Mouse tibial cortical bone in adenine-induced chronic kidney disease versus control diet

Male C57BL/6 mice ate an adenine-supplemented diet for six weeks, which damages the kidneys through crystal deposition and models chronic kidney disease with renal osteodystrophy. Controls ate the same diet without adenine. Both groups received vehicle injections, and tibial shafts were analysed after the marrow was removed.

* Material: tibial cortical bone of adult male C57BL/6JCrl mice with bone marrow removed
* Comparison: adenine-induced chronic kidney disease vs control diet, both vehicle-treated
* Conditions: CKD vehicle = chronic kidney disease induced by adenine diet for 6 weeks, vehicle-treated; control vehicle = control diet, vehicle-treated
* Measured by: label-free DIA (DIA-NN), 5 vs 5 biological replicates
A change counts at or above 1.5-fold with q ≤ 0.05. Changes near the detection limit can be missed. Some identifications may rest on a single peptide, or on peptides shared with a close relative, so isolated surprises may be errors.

Of 7992 proteins compared, 47 were higher and 21 lower in “CKD vehicle” than in “control vehicle”.

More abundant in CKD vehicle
Orm2 (Alpha-1-acid glycoprotein 2): 24-fold, 5/5 agree; Fgl1 (Fibrinogen-like protein 1): 4.6-fold, 5/5 agree; Hp (Haptoglobin): 4.1-fold, 5/5 agree; Fgf23 (Fibroblast growth factor 23): 3.9-fold, 5/5 agree; Ang (Angiogenin): 3.4-fold, 5/5 agree; Cstdc4 (Cystatin domain containing 4): 3.1-fold, 5/5 agree; Oscar (Osteoclast-associated immunoglobulin-like receptor): 3-fold, 5/5 agree; Apcs (Serum amyloid P-component): 2.9-fold, 5/5 agree; Slc37a2 (Glucose-6-phosphate exchanger SLC37A2): 2.7-fold, 5/5 agree; Atp6v0d2 (V-type proton ATPase subunit d 2): 2.7-fold, 5/5 agree; Stfa2 (Stefin-2): 2.6-fold, 5/5 agree; Snx10 (Sorting nexin-10): 2.5-fold, 5/5 agree; Serpina3m (Serine protease inhibitor A3M): 2.5-fold, 5/5 agree; Slc9b2 (Sodium/hydrogen exchanger 9B2): 2.5-fold, 5/5 agree; Ctsk (Cathepsin K): 2.4-fold, 5/5 agree; Lrg1 (Leucine-rich HEV glycoprotein): 2.4-fold, 5/5 agree; Ftl1 (Ferritin): 2.4-fold, 5/5 agree; Cyp1b1 (Cytochrome P450 1B1): 2.3-fold, 5/5 agree; Atp6v1d (V-type proton ATPase subunit D): 2.3-fold, 5/5 agree; Apob (Apolipoprotein B-100): 2.3-fold, 5/5 agree.
Itih4 (Inter alpha-trypsin inhibitor, heavy chain 4): 2.3-fold, 5/5 agree; Ighv7-1 (Immunoglobulin heavy variable 7-1): 2.3-fold, 5/5 agree; Tcirg1 (V-type proton ATPase subunit a): 2.1-fold, 5/5 agree; Kng2 (Kininogen 2): 2.1-fold, 5/5 agree; Scin (Scinderin): 2.1-fold, 5/5 agree; Ncf4 (Neutrophil cytosol factor 4): 2-fold, 5/5 agree; Fga (Fibrinogen alpha chain): 2-fold, 5/5 agree; Itih3 (Inter-alpha-trypsin inhibitor heavy chain H3): 2-fold, 5/5 agree; Acp5 (Tartrate-resistant acid phosphatase type 5): 2-fold, 5/5 agree; Stfa1 (Stefin-1): 1.9-fold, 5/5 agree; Ambp (Protein AMBP): 1.9-fold, 5/5 agree; C3 (Complement C3): 1.9-fold, 5/5 agree; Akr1c13 (Aldo-keto reductase family 1 member C13): 1.9-fold, 5/5 agree; Fgg (Fibrinogen gamma chain): 1.9-fold, 5/5 agree; Fgb (Fibrinogen beta chain): 1.9-fold, 5/5 agree; Agt (Angiotensinogen): 1.9-fold, 5/5 agree; Abcb9 (ABC-type oligopeptide transporter ABCB9): 1.9-fold, 5/5 agree; Atp6v1c1 (V-type proton ATPase subunit C 1): 1.9-fold, 5/5 agree; Mthfsl (5-formyltetrahydrofolate cyclo-ligase): 1.9-fold, 5/5 agree; Ces1b (Carboxylic ester hydrolase): 1.8-fold, 5/5 agree.
Gpld1 (Phosphatidylinositol-glycan-specific phospholipase D): 1.8-fold, 5/5 agree; Rab38 (Ras-related protein Rab-38): 1.8-fold, 5/5 agree; Hrg (Histidine-rich glycoprotein): 1.7-fold, 5/5 agree; Kng1 (Kininogen-1): 1.6-fold, 5/5 agree; Pla2g7 (Platelet-activating factor acetylhydrolase): 1.6-fold, 5/5 agree; Ppm1h (Protein phosphatase 1H): 1.5-fold, 5/5 agree; Cp (Ceruloplasmin): 1.5-fold, 5/5 agree.

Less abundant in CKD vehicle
Acan (Aggrecan core protein): 4.1-fold, 5/5 agree; Mup1 (Major urinary protein 1): 3.9-fold, 5/5 agree; Serpina1e (Alpha-1-antitrypsin 1-5): 3.2-fold, 5/5 agree; Crabp1 (Cellular retinoic acid-binding protein 1): 2.9-fold, 5/5 agree; Mup20 (Major urinary protein 20): 2.8-fold, 5/5 agree; Tnn (Tenascin-N): 2.8-fold, 5/5 agree; Postn (Periostin): 2.7-fold, 5/5 agree; Ssc5d (Soluble scavenger receptor cysteine-rich domain-containing protein SSC5D): 2.7-fold, 5/5 agree; C6 (Complement component C6): 2.6-fold, 5/5 agree; Spon2 (Spondin-2): 2.4-fold, 4/4 agree; Itgbl1 (Integrin beta-like protein 1): 2.3-fold, 5/5 agree; Cilp2 (Cartilage intermediate layer protein 2): 2.3-fold, 5/5 agree; Ltbp2 (Latent transforming growth factor beta binding protein 2): 2.2-fold, 5/5 agree; Lrrc15 (Leucine-rich repeat-containing protein 15): 2.1-fold, 5/5 agree; Ccdc80 (Coiled-coil domain-containing protein 80): 2.1-fold, 5/5 agree; Prss35 (Inactive serine protease 35): 2-fold, 3/3 agree; Cpxm1 (Probable carboxypeptidase X1): 1.9-fold, 5/5 agree; Slc5a3 (Sodium/myo-inositol cotransporter): 1.8-fold, 5/5 agree; Thbs3 (Thrombospondin-3): 1.8-fold, 5/5 agree; Pamr1 (Inactive serine protease PAMR1): 1.7-fold, 5/5 agree; Ror2 (Receptor tyrosine kinase-like orphan receptor 2): 1.6-fold, 5/5 agree.

Proteins of bone-resorbing osteoclasts rose with kidney disease: cathepsin K, OSCAR, several V-ATPase subunits and sorting nexin-10. FGF23, the phosphate-regulating hormone made by osteocytes, also rose, along with acute-phase plasma proteins such as alpha-1-acid glycoprotein 2 and haptoglobin. Cartilage and matrix proteins including aggrecan, periostin and CILP2 fell, as did the liver-made major urinary proteins, which bone picks up from the blood.